TEKT2 Tektin-2, Bos taurus

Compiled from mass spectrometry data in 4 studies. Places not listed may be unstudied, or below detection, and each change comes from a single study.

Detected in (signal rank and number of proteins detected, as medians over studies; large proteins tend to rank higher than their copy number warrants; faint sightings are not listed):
  sperm  no. 120 of 1700 (3 studies, 92 to 180)

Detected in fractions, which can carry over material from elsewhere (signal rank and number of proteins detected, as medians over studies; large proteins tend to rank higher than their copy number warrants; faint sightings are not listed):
  oviduct, decellularized extracellular matrix  no. 470 of 2500 (1 study)

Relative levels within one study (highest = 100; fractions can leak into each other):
  oviduct decellularized extracellular matrix 100